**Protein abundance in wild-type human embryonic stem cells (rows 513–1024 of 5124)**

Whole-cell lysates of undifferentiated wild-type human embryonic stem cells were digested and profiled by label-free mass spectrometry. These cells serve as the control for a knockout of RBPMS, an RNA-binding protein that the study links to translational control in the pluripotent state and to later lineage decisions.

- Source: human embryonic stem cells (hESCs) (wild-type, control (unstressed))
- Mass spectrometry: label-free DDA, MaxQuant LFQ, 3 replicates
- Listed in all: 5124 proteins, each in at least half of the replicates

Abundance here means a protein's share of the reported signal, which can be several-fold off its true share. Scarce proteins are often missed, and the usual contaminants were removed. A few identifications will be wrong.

gene,protein name,abundance (ppm)
PSMC1,26S proteasome regulatory subunit 4,430
TRIM71,E3 ubiquitin-protein ligase TRIM71,420
UBR4,E3 ubiquitin-protein ligase UBR4,420
WDR1,WD repeat-containing protein 1,420
TLN1,Talin-1,420
PSMA5,Proteasome subunit alpha type-5,420
ARPC4,Actin-related protein 2/3 complex subunit 4,420
PPA1,Inorganic pyrophosphatase,420
BSG,Basigin,420
HDLBP,Vigilin,420
RRS1,Ribosome biogenesis regulatory protein homolog,420
DLD,"Dihydrolipoyl dehydrogenase, mitochondrial",420
SALL4,Sal-like protein 4,420
NUP160,Nuclear pore complex protein Nup160,420
SLIRP,"SRA stem-loop-interacting RNA-binding protein, mitochondrial",420
TCOF1,Treacle protein,420
RPS20,Small ribosomal subunit protein uS10,420
NPEPPS,Puromycin-sensitive aminopeptidase,420
NOL6,Nucleolar protein 6,420
SERBP1,SERPINE1 mRNA-binding protein 1,420
RPL28,Large ribosomal subunit protein eL28,420
CS,"Citrate synthase, mitochondrial",410
GRSF1,G-rich sequence factor 1,410
PFAS,Phosphoribosylformylglycinamidine synthase,410
PSMA4,Proteasome subunit alpha type-4,410
BAZ1B,Tyrosine-protein kinase BAZ1B,410
CNDP2,Cytosolic non-specific dipeptidase,410
FTSJ3,pre-rRNA 2'-O-ribose RNA methyltransferase FTSJ3,410
SNRPA1,U2 small nuclear ribonucleoprotein A',410
MDH1,"Malate dehydrogenase, cytoplasmic",410
SARNP,SAP domain-containing ribonucleoprotein,410
YWHAB,14-3-3 protein beta/alpha,410
ACACA,Acetyl-CoA carboxylase 1,400
CSDE1,Cold shock domain-containing protein E1,400
NUP214,Nuclear pore complex protein Nup214,400
LAMA1,Laminin subunit alpha-1,400
AK2,"Adenylate kinase 2, mitochondrial",400
PSMC4,26S proteasome regulatory subunit 6B,400
WDR3,WD repeat-containing protein 3,400
RBM39,RNA-binding protein 39,400
PSMA1,Proteasome subunit alpha type-1,400
RPL10,Large ribosomal subunit protein uL16,400
TBL3,Transducin beta-like protein 3,400
EEF1B2,Elongation factor 1-beta,400
RCC1,Regulator of chromosome condensation,400
IPO7,Importin-7,390
UPF1,Regulator of nonsense transcripts 1,390
AFDN,Afadin,390
AAAS,Aladin,390
NUP153,Nuclear pore complex protein Nup153,390
TPM4,Tropomyosin alpha-4 chain,390
SMC3,Structural maintenance of chromosomes protein 3,390
MYO1B,Unconventional myosin-Ib,390
DKC1,H/ACA ribonucleoprotein complex subunit DKC1,390
CPSF1,Cleavage and polyadenylation specificity factor subunit 1,390
SON,Protein SON,390
SUB1,Activated RNA polymerase II transcriptional coactivator p15,390
NUP107,Nuclear pore complex protein Nup107,390
GLRX3,Glutaredoxin-3,380
RHOA,Transforming protein RhoA,380
BZW1,eIF5-mimic protein 2,380
CDC5L,Cell division cycle 5-like protein,380
CKAP5,Cytoskeleton-associated protein 5,380
RRP1B,Ribosomal RNA processing protein 1 homolog B,380
SNRPD2,Small nuclear ribonucleoprotein Sm D2,380
BRIX1,Ribosome biogenesis protein BRX1 homolog,380
CACYBP,Calcyclin-binding protein,380
NCBP1,Nuclear cap-binding protein subunit 1,380
PRDX5,"Peroxiredoxin-5, mitochondrial",380
UQCRC2,"Cytochrome b-c1 complex subunit 2, mitochondrial",380
BUB3,Mitotic checkpoint protein BUB3,380
EIF4G2,Eukaryotic translation initiation factor 4 gamma 2,380
NUDT21,Cleavage and polyadenylation specificity factor subunit 5,380
ABCE1,ATP-binding cassette sub-family E member 1,370
PWP2,Periodic tryptophan protein 2 homolog,370
NHERF1,Na(+)/H(+) exchange regulatory cofactor NHE-RF1,370
RPL21,Large ribosomal subunit protein eL21,370
CAPRIN1,Caprin-1,370
COPB2,Coatomer subunit beta',370
POLR2A,DNA-directed RNA polymerase II subunit RPB1,370
RCN1,Reticulocalbin-1,370
PNN,Pinin,370
DDX27,Probable ATP-dependent RNA helicase DDX27,370
ACTL6A,Actin-like protein 6A,370
GNAI2,Guanine nucleotide-binding protein G(i) subunit alpha-2,370
VAT1,Synaptic vesicle membrane protein VAT-1 homolog,370
STRBP,Spermatid perinuclear RNA-binding protein,370
SUPT6H,Transcription elongation factor SPT6,370
STOML2,"Stomatin-like protein 2, mitochondrial",370
XPO5,Exportin-5,370
EIF3M,Eukaryotic translation initiation factor 3 subunit M,370
BOP1,Ribosome biogenesis protein BOP1,370
ARF4,ADP-ribosylation factor 4,360
LTA4H,Leukotriene A-4 hydrolase,360
U2SURP,U2 snRNP-associated SURP motif-containing protein,360
UQCRC1,"Cytochrome b-c1 complex subunit 1, mitochondrial",360
RANBP1,Ran-specific GTPase-activating protein,360
ASNS,Asparagine synthetase [glutamine-hydrolyzing],360
PSMA6,Proteasome subunit alpha type-6,360
RPN2,Dolichyl-diphosphooligosaccharide--protein glycosyltransferase subunit 2,360
CAPZA1,F-actin-capping protein subunit alpha-1,360
LAMP1,Lysosome-associated membrane glycoprotein 1,360
RPS21,Small ribosomal subunit protein eS21,360
THY1,Thy-1 membrane glycoprotein,360
NAP1L4,Nucleosome assembly protein 1-like 4,360
TCERG1,Transcription elongation regulator 1,360
SLC25A3,Solute carrier family 25 member 3,350
ATP1B3,Sodium/potassium-transporting ATPase subunit beta-3,350
POLR2B,DNA-directed RNA polymerase II subunit RPB2,350
ADH5,Alcohol dehydrogenase class-3,350
UTP4,U3 small nucleolar RNA-associated protein 4 homolog,350
SYNE1,,350
ACTR2,Actin-related protein 2,350
AK4,"Adenylate kinase 4, mitochondrial",350
ZNF638,Zinc finger protein 638,350
EIF3D,Eukaryotic translation initiation factor 3 subunit D,350
ATP6V1A,V-type proton ATPase catalytic subunit A,350
MRTO4,mRNA turnover protein 4 homolog,350
SRRT,Serrate RNA effector molecule homolog,350
APRT,Adenine phosphoribosyltransferase,350
SRSF10,Serine/arginine-rich splicing factor 10,350
PABPC4,Polyadenylate-binding protein 4,340
HK2,Hexokinase-2,340
ATP5F1C,"ATP synthase F(1) complex subunit gamma, mitochondrial",340
CTPS1,CTP synthase 1,340
SNRPA,U1 small nuclear ribonucleoprotein A,340
GNL3,Guanine nucleotide-binding protein-like 3,340
SNRPB/SNRPN,Small nuclear ribonucleoprotein-associated proteins B and B',340
CSTF2,Cleavage stimulation factor subunit 2,340
ACTB,"Actin, cytoplasmic 1",340
WARS1,"Tryptophan--tRNA ligase, cytoplasmic",340
TPX2,Targeting protein for Xklp2,340
RPL32,Large ribosomal subunit protein eL32,340
FXR1,RNA-binding protein FXR1,340
PRPS1,Ribose-phosphate pyrophosphokinase 1,340
CSTF3,Cleavage stimulation factor subunit 3,340
FAU,Ubiquitin-like FUBI-ribosomal protein eS30 fusion protein,340
WDR43,WD repeat-containing protein 43,340
STAG2,Cohesin subunit SA-2,330
NAA15,"N-alpha-acetyltransferase 15, NatA auxiliary subunit",330
COX6B1,Cytochrome c oxidase subunit 6B1,330
YBX1,Y-box-binding protein 1,330
PDXDC1,Pyridoxal-dependent decarboxylase domain-containing protein 1,330
PGAM5,"Serine/threonine-protein phosphatase PGAM5, mitochondrial",330
DDX46,Probable ATP-dependent RNA helicase DDX46,330
CALD1,Caldesmon,330
RPL19,Large ribosomal subunit protein eL19,330
SNRNP40,U5 small nuclear ribonucleoprotein 40 kDa protein,330
CKMT1A,"Creatine kinase U-type, mitochondrial",330
MAP1B,Microtubule-associated protein 1B,330
ARF1/ARF3,ADP-ribosylation factor 1,330
RTRAF,"RNA transcription, translation and transport factor protein",330
UTP14A,U3 small nucleolar RNA-associated protein 14 homolog A,330
UBE2N/UBE2NL,Ubiquitin-conjugating enzyme E2 N,320
WDR75,WD repeat-containing protein 75,320
PES1,Pescadillo homolog,320
NOC4L,Nucleolar complex protein 4 homolog,320
PALS2,Protein PALS2,320
KPNA4,Importin subunit alpha-3,320
IMMT,MICOS complex subunit MIC60,320
WDR12,Ribosome biogenesis protein WDR12,320
GTF3C1,General transcription factor 3C polypeptide 1,320
PNP,Purine nucleoside phosphorylase,320
ME2,"NAD-dependent malic enzyme, mitochondrial",320
CTTN,Src substrate cortactin,320
CSNK2A1/CSNK2A3,Casein kinase II subunit alpha,320
TRA2B,Transformer-2 protein homolog beta,320
RBM25,RNA-binding protein 25,320
CNOT1,CCR4-NOT transcription complex subunit 1,320
OPA1,"Dynamin-like GTPase OPA1, mitochondrial",320
FH,"Fumarate hydratase, mitochondrial",320
PDS5B,Sister chromatid cohesion protein PDS5 homolog B,320
NUP62,Nuclear pore glycoprotein p62,320
SEPTIN9,Septin-9,310
EXOSC10,Exosome complex component 10,310
BCAT1,"Branched-chain-amino-acid aminotransferase, cytosolic",310
MGST1,Microsomal glutathione S-transferase 1,310
STK26,Serine/threonine-protein kinase 26,310
SLC25A5,ADP/ATP translocase 2,310
UBE2I,SUMO-conjugating enzyme UBC9,310
SNRNP70,U1 small nuclear ribonucleoprotein 70 kDa,310
RAB6A,Ras-related protein Rab-6A,310
PSMD13,26S proteasome non-ATPase regulatory subunit 13,310
KTN1,Kinectin,310
NOL11,Nucleolar protein 11,310
THOC2,THO complex subunit 2,310
SMS,Spermine synthase,310
PSMD12,26S proteasome non-ATPase regulatory subunit 12,310
LRRC47,Leucine-rich repeat-containing protein 47,310
SDHA,"Succinate dehydrogenase [ubiquinone] flavoprotein subunit, mitochondrial",310
USO1,General vesicular transport factor p115,310
CRTAP,Cartilage-associated protein,300
GLG1,Golgi apparatus protein 1,300
WDR18,WD repeat-containing protein 18,300
CYB5A,Cytochrome b5,300
SF1,Splicing factor 1,300
ATP5PD,"ATP synthase peripheral stalk subunit d, mitochondrial",300
NIFK,MKI67 FHA domain-interacting nucleolar phosphoprotein,300
BCLAF1,Bcl-2-associated transcription factor 1,300
FARSB,Phenylalanine--tRNA ligase beta subunit,300
CCAR1,Cell division cycle and apoptosis regulator protein 1,300
PRPF40A,Pre-mRNA-processing factor 40 homolog A,300
ARID1A,AT-rich interactive domain-containing protein 1A,300
SRSF2,Serine/arginine-rich splicing factor 2,300
NSUN2,RNA cytosine C(5)-methyltransferase NSUN2,300
RPL7L1,Ribosomal protein uL30-like,300
SLC25A13,"Electrogenic aspartate/glutamate antiporter SLC25A13, mitochondrial",300
UGDH,UDP-glucose 6-dehydrogenase,300
COL18A1,Collagen alpha-1(XVIII) chain,300
RPS28,Small ribosomal subunit protein eS28,300
HADHB,"Trifunctional enzyme subunit beta, mitochondrial",300
ARID3B,AT-rich interactive domain-containing protein 3B,290
MSN,Moesin,290
MYL12A/MYL12B,Myosin regulatory light chain 12A,290
DSG2,Desmoglein-2,290
AHCTF1,Protein ELYS,290
MAT2A,S-adenosylmethionine synthase isoform type-2,290
IDH2,"Isocitrate dehydrogenase [NADP], mitochondrial",290
PDS5A,Sister chromatid cohesion protein PDS5 homolog A,290
SNRPD3,Small nuclear ribonucleoprotein Sm D3,290
VDAC3,Non-selective voltage-gated ion channel VDAC3,290
ABCF1,ATP-binding cassette sub-family F member 1,290
KDM1A,Lysine-specific histone demethylase 1A,290
AKAP12,A-kinase anchor protein 12,290
SMCHD1,Structural maintenance of chromosomes flexible hinge domain-containing protein 1,290
DDOST,Dolichyl-diphosphooligosaccharide--protein glycosyltransferase 48 kDa subunit,290
DSP,Desmoplakin,290
SCFD1,Sec1 family domain-containing protein 1,290
FKBP3,Peptidyl-prolyl cis-trans isomerase FKBP3,290
ZNF326,DBIRD complex subunit ZNF326,290
POLR1A,DNA-directed RNA polymerase I subunit RPA1,290
NPC2,NPC intracellular cholesterol transporter 2,290
ERH,Enhancer of rudimentary homolog,290
PTMA,Prothymosin alpha,290
PSMA3,Proteasome subunit alpha type-3,290
DDX42,ATP-dependent RNA helicase DDX42,280
SEC63,Translocation protein SEC63 homolog,280
SLC2A3/SLC2A14,"Solute carrier family 2, facilitated glucose transporter member 3",280
ZMYND8,Zinc finger MYND-type containing 8,280
CDK1,Cyclin-dependent kinase 1,280
AKR1A1,Aldo-keto reductase family 1 member A1,280
EIF1AX/EIF1AY,"Eukaryotic translation initiation factor 1A, X-chromosomal",280
SKP1,S-phase kinase-associated protein 1,280
RRP9,U3 small nucleolar RNA-interacting protein 2,280
HUWE1,E3 ubiquitin-protein ligase HUWE1,280
COPG1,Coatomer subunit gamma-1,280
HEXB,Beta-hexosaminidase subunit beta,280
SCP2,Sterol carrier protein 2,280
MAGOHB,Protein mago nashi homolog 2,280
EIF3I,Eukaryotic translation initiation factor 3 subunit I,280
SEPHS1,"Selenide, water dikinase 1",280
RPS23,Small ribosomal subunit protein uS12,280
YWHAH,14-3-3 protein eta,280
USP9X,Ubiquitin carboxyl-terminal hydrolase 9X,280
HELLS,Lymphoid-specific helicase,280
HSD17B12,Very-long-chain 3-oxoacyl-CoA reductase,280
ALDH2,"Aldehyde dehydrogenase, mitochondrial",280
TJP2,Tight junction protein 2,280
MTHFD2,"Bifunctional methylenetetrahydrofolate dehydrogenase/cyclohydrolase, mitochondrial",280
ITGA6,Integrin alpha-6,280
IPO4,Importin-4,280
EBNA1BP2,Probable rRNA-processing protein EBP2,280
RPS17,Small ribosomal subunit protein eS17,280
EPHX1,Epoxide hydrolase 1,280
TUBA1A/TUBA3E,Tubulin alpha-1A chain,280
CTBP2,C-terminal-binding protein 2,280
DDX47,Probable ATP-dependent RNA helicase DDX47,270
TMOD3,Tropomodulin-3,270
CYP51A1,Lanosterol 14-alpha demethylase,270
LONP1,"Lon protease homolog, mitochondrial",270
LRP1,Prolow-density lipoprotein receptor-related protein 1,270
EIF5B,Eukaryotic translation initiation factor 5B,270
VPS35,Vacuolar protein sorting-associated protein 35,270
AGPS,"Alkyldihydroxyacetonephosphate synthase, peroxisomal",270
SMU1,WD40 repeat-containing protein SMU1,270
DIDO1,Death-inducer obliterator 1,270
ACAT1,"Acetyl-CoA acetyltransferase, mitochondrial",270
TOMM22,Mitochondrial import receptor subunit TOM22 homolog,270
SUPT5H,Transcription elongation factor SPT5,270
ACAA2,"3-ketoacyl-CoA thiolase, mitochondrial",270
RPL35A,Large ribosomal subunit protein eL33,270
USP14,Ubiquitin carboxyl-terminal hydrolase 14,270
HPRT1,Hypoxanthine-guanine phosphoribosyltransferase,270
RAD23B,UV excision repair protein RAD23 homolog B,270
DLST,"Dihydrolipoyllysine-residue succinyltransferase component of 2-oxoglutarate dehydrogenase complex, mitochondrial",270
TPT1,Translationally-controlled tumor protein,270
GNB2,Guanine nucleotide-binding protein G(I)/G(S)/G(T) subunit beta-2,270
PBRM1,Protein polybromo-1,270
DNM1L,Dynamin-1-like protein,270
ELOB,Elongin-B,270
PRPF6,Pre-mRNA-processing factor 6,270
IPO9,Importin-9,260
GLDC,"Glycine dehydrogenase (decarboxylating), mitochondrial",260
PTBP2,Polypyrimidine tract-binding protein 2,260
TIMM44,Mitochondrial import inner membrane translocase subunit TIM44,260
TAGLN,Transgelin,260
EMG1,Ribosomal RNA small subunit methyltransferase NEP1,260
STMN1,Stathmin,260
CBS,Cystathionine beta-synthase,260
FADS2,Acyl-CoA 6-desaturase,260
UTP15,U3 small nucleolar RNA-associated protein 15 homolog,260
UBTF,Nucleolar transcription factor 1,260
PPT1,Palmitoyl-protein thioesterase 1,260
LIG3,DNA ligase 3,260
ALDH9A1,4-trimethylaminobutyraldehyde dehydrogenase,260
DLAT,"Dihydrolipoyllysine-residue acetyltransferase component of pyruvate dehydrogenase complex, mitochondrial",260
G6PD,Glucose-6-phosphate 1-dehydrogenase,260
LARP1,La-related protein 1,260
PCK2,"Phosphoenolpyruvate carboxykinase [GTP], mitochondrial",260
PSMD8,26S proteasome non-ATPase regulatory subunit 8,260
DCAF13,DDB1- and CUL4-associated factor 13,260
EPPK1,Epiplakin,260
RBBP7,Histone-binding protein RBBP7,260
TIMM8A,Mitochondrial import inner membrane translocase subunit Tim8 A,260
SUMO1,Small ubiquitin-related modifier 1,260
DDX54,ATP-dependent RNA helicase DDX54,260
RBM3,RNA-binding protein 3,260
CPSF2,Cleavage and polyadenylation specificity factor subunit 2,250
PDLIM1,PDZ and LIM domain protein 1,250
SEPTIN7,Septin-7,250
TOMM40,Mitochondrial import receptor subunit TOM40 homolog,250
TUBB3,Tubulin beta-3 chain,250
ATP5PB,"ATP synthase peripheral stalk subunit b, mitochondrial",250
TRRAP,Transformation/transcription domain-associated protein,250
SYMPK,Symplekin,250
LAS1L,Ribosomal biogenesis protein LAS1L,250
POLR2H,"DNA-directed RNA polymerases I, II, and III subunit RPABC3",250
FLNC,Filamin-C,250
DRG1,Developmentally-regulated GTP-binding protein 1,250
RBPMS2,RNA-binding protein with multiple splicing 2,250
SLC1A5,Neutral amino acid transporter B(0),250
SNW1,SNW domain-containing protein 1,250
FDPS,Farnesyl pyrophosphate synthase,250
PABPN1,Polyadenylate-binding protein 2,250
ITGB1,Integrin beta-1,250
ARPC1A,Actin related protein 2/3 complex subunit 1A,250
USP39,Ubiquitin carboxyl-terminal hydrolase 39,250
RPS10,,250
RAC1/RAC2/RAC3,Ras-related C3 botulinum toxin substrate 1,250
NUTF2,Nuclear transport factor 2,250
MTA1,Metastasis-associated protein MTA1,250
OGDH,2-oxoglutarate dehydrogenase complex component E1,240
CPSF6,Cleavage and polyadenylation specificity factor subunit 6,240
UBA2,SUMO-activating enzyme subunit 2,240
GFPT1,Glutamine--fructose-6-phosphate aminotransferase [isomerizing] 1,240
XPO7,Exportin-7,240
EIF4H,Eukaryotic translation initiation factor 4H,240
SFRP2,Secreted frizzled-related protein 2,240
PUM3,Pumilio homolog 3,240
TRMT10C,tRNA methyltransferase 10 homolog C,240
NCAPD2,Condensin complex subunit 1,240
RAD21,Double-strand-break repair protein rad21 homolog,240
UBAP2L,Ubiquitin-associated protein 2-like,240
DNMT1,DNA (cytosine-5)-methyltransferase 1,240
PSME3,Proteasome activator complex subunit 3,240
NDUFS1,"NADH-ubiquinone oxidoreductase 75 kDa subunit, mitochondrial",240
RBPMS,RNA-binding protein with multiple splicing,240
ARCN1,Coatomer subunit delta,240
IGF2R,Cation-independent mannose-6-phosphate receptor,240
PSMD14,26S proteasome non-ATPase regulatory subunit 14,240
SIN3A,Paired amphipathic helix protein Sin3a,240
SNRPE,Small nuclear ribonucleoprotein E,240
AKR1B1,Aldo-keto reductase family 1 member B1,240
JARID2,Protein Jumonji,240
ADSL,Adenylosuccinate lyase,240
TAGLN2,Transgelin-2,240
ADD1,Alpha-adducin,240
DDX23,Probable ATP-dependent RNA helicase DDX23,240
HADH,"Hydroxyacyl-coenzyme A dehydrogenase, mitochondrial",240
RPS27L,Ribosomal protein eS27-like,240
RPS26/RPS26P11,Small ribosomal subunit protein eS26,240
DDX24,ATP-dependent RNA helicase DDX24,240
RPL35,Large ribosomal subunit protein uL29,240
ANP32A,Acidic leucine-rich nuclear phosphoprotein 32 family member A,240
ACOT7,Cytosolic acyl coenzyme A thioester hydrolase,240
PLRG1,Pleiotropic regulator 1,240
CGN,Cingulin,240
NIPSNAP1,Protein NipSnap homolog 1,230
ETF1,Eukaryotic peptide chain release factor subunit 1,230
PSMD4,26S proteasome non-ATPase regulatory subunit 4,230
RCN2,Reticulocalbin-2,230
NLRP2,"NACHT, LRR and PYD domains-containing protein 2",230
EIF2S2,Eukaryotic translation initiation factor 2 subunit 2,230
ELAC2,Zinc phosphodiesterase ELAC protein 2,230
RAB2A,Ras-related protein Rab-2A,230
DNAJA1,DnaJ homolog subfamily A member 1,230
UTP6,U3 small nucleolar RNA-associated protein 6 homolog,230
RPL31,Large ribosomal subunit protein eL31,230
CHERP,Calcium homeostasis endoplasmic reticulum protein,230
UBQLN1,Ubiquilin-1,230
CORO1C,Coronin-1C,230
MAPRE1,Microtubule-associated protein RP/EB family member 1,230
RBM28,RNA-binding protein 28,230
MTCH2,Mitochondrial carrier homolog 2,230
RBM8A,RNA-binding protein 8A,230
CSTF1,Cleavage stimulation factor subunit 1,230
MANF,Mesencephalic astrocyte-derived neurotrophic factor,230
DDX56,Probable ATP-dependent RNA helicase DDX56,230
HDGF,Hepatoma-derived growth factor,230
CELF1,CUGBP Elav-like family member 1,230
DNAJA2,DnaJ homolog subfamily A member 2,230
GNL2,Nucleolar GTP-binding protein 2,230
MTX2,Metaxin-2,230
TMX1,Thioredoxin-related transmembrane protein 1,230
PSMB3,Proteasome subunit beta type-3,230
FERMT2,Fermitin family homolog 2,230
NUP54,Nucleoporin p54,230
AP2A2,AP-2 complex subunit alpha-2,230
PDCD6IP,Programmed cell death 6-interacting protein,230
ATP5PF,"ATP synthase peripheral stalk subunit F6, mitochondrial",230
GEMIN5,Gem-associated protein 5,230
FKBP10,Peptidyl-prolyl cis-trans isomerase FKBP10,230
RCL1,RNA 3'-terminal phosphate cyclase-like protein,230
TNKS1BP1,182 kDa tankyrase-1-binding protein,230
HACD3,Very-long-chain (3R)-3-hydroxyacyl-CoA dehydratase 3,220
PSMB2,Proteasome subunit beta type-2,220
LIN7C,Protein lin-7 homolog C,220
MTHFD1L,"Monofunctional C1-tetrahydrofolate synthase, mitochondrial",220
NXF1,Nuclear RNA export factor 1,220
POGZ,Pogo transposable element with ZNF domain,220
NDUFA8,NADH dehydrogenase [ubiquinone] 1 alpha subcomplex subunit 8,220
NUDC,Nuclear migration protein nudC,220
HMGA1,High mobility group protein HMG-I/HMG-Y,220
MDC1,Mediator of DNA damage checkpoint protein 1,220
PXDN,Peroxidasin homolog,220
CYB5R3,NADH-cytochrome b5 reductase 3,220
CDC73,Parafibromin,220
PSMB7,Proteasome subunit beta type-7,220
NUP188,Nucleoporin NUP188,220
GAR1,H/ACA ribonucleoprotein complex subunit 1,220
DPY30,Protein dpy-30 homolog,220
GATAD2A,Transcriptional repressor p66-alpha,220
PFKP,"ATP-dependent 6-phosphofructokinase, platelet type",220
DDX50,ATP-dependent RNA helicase DDX50,220
ATP5F1D,"ATP synthase F(1) complex subunit delta, mitochondrial",220
TTLL12,Tubulin--tyrosine ligase-like protein 12,220
SSR4,Translocon-associated protein subunit delta,220
CPSF3,Cleavage and polyadenylation specificity factor subunit 3,220
ALDOC,Fructose-bisphosphate aldolase C,220
QKI,KH domain-containing RNA-binding protein QKI,210
SRP14,Signal recognition particle 14 kDa protein,210
EIF3G,Eukaryotic translation initiation factor 3 subunit G,210
PSMB5,Proteasome subunit beta type-5,210
USP10,Ubiquitin carboxyl-terminal hydrolase 10,210
RAB13,Ras-related protein Rab-13,210
MTAP,S-methyl-5'-thioadenosine phosphorylase,210
CYFIP1,Cytoplasmic FMR1-interacting protein 1,210
DBI,Acyl-CoA-binding protein,210
CHAMP1,Chromosome alignment-maintaining phosphoprotein 1,210
ACSL3,Fatty acid CoA ligase Acsl3,210
GRWD1,Glutamate-rich WD repeat-containing protein 1,210
SUGT1,Protein SGT1 homolog,210
CSNK2B,Casein kinase II subunit beta,210
CYP2S1,Cytochrome P450 2S1,210
CLIC4,Chloride intracellular channel protein 4,210
GLYR1,Cytokine-like nuclear factor N-PAC,210
PHIP,PH-interacting protein,210
ADNP,Activity-dependent neuroprotector homeobox protein,210
NUP88,Nuclear pore complex protein Nup88,210
BRD4,Bromodomain-containing protein 4,210
SAE1,SUMO-activating enzyme subunit 1,210
NPM3,Nucleoplasmin-3,210
DHX36,ATP-dependent DNA/RNA helicase DHX36,210
SMARCA1,SWI/SNF-related matrix-associated actin-dependent regulator of chromatin subfamily A member 1,210
COX5B,"Cytochrome c oxidase subunit 5B, mitochondrial",210
PMPCA,Mitochondrial-processing peptidase subunit alpha,210
PPP1R12A,Protein phosphatase 1 regulatory subunit 12A,210
EIF5,Eukaryotic translation initiation factor 5,210
ADSS2,Adenylosuccinate synthetase isozyme 2,210
YLPM1,YLP motif-containing protein 1,210
PRRC2C,Protein PRRC2C,210
GTF3C4,General transcription factor 3C polypeptide 4,210
USP5,Ubiquitin carboxyl-terminal hydrolase 5,210
SMC2,Structural maintenance of chromosomes protein 2,210
ZMYM2,Zinc finger MYM-type protein 2,210
TNPO3,Transportin-3,210
GPD2,"Glycerol-3-phosphate dehydrogenase, mitochondrial",210
VRTN,Vertnin,210
PRPF4,U4/U6 small nuclear ribonucleoprotein Prp4,210
PYGB,"Glycogen phosphorylase, brain form",200
POLDIP3,Polymerase delta-interacting protein 3,200
ESF1,ESF1 homolog,200
PLA2G15,Lysosomal phospholipase A and acyltransferase,200
MAP4K4,Mitogen-activated protein kinase kinase kinase kinase 4,200
NUP85,Nuclear pore complex protein Nup85,200
SALL2,Sal-like protein 2,200
PPP2CA,Serine/threonine-protein phosphatase 2A catalytic subunit alpha isoform,200
ZC3HAV1,Zinc finger CCCH-type antiviral protein 1,200
OGT,UDP-N-acetylglucosamine--peptide N-acetylglucosaminyltransferase 110 kDa subunit,200
MYEF2,Myelin expression factor 2,200
EWSR1,RNA-binding protein EWS,200
BPTF,Nucleosome-remodeling factor subunit BPTF,200
ALDH3A2,Aldehyde dehydrogenase family 3 member A2,200
PSMB6,Proteasome subunit beta type-6,200
SMARCD1,SWI/SNF-related matrix-associated actin-dependent regulator of chromatin subfamily D member 1,200
G3BP2,Ras GTPase-activating protein-binding protein 2,200
MRPL14,Large ribosomal subunit protein uL14m,200
ERP44,Endoplasmic reticulum resident protein 44,200
ACTR1A,Alpha-centractin,200
SEPTIN11,Septin-11,200
COX4I1,"Cytochrome c oxidase subunit 4 isoform 1, mitochondrial",200
NIP7,60S ribosome subunit biogenesis protein NIP7 homolog,200
NOC3L,Nucleolar complex protein 3 homolog,200
DYNLL2,"Dynein light chain 2, cytoplasmic",200
DSTN,Destrin,200
RBM10,RNA-binding protein 10,200
PNPT1,"Polyribonucleotide nucleotidyltransferase 1, mitochondrial",200
GOT1,"Aspartate aminotransferase, cytoplasmic",190
EXOSC3,Exosome complex component RRP40,190
STT3A,Dolichyl-diphosphooligosaccharide--protein glycosyltransferase subunit STT3A,190
KNOP1,Lysine-rich nucleolar protein 1,190
NLGN4X/NLGN4Y,"Neuroligin-4, X-linked",190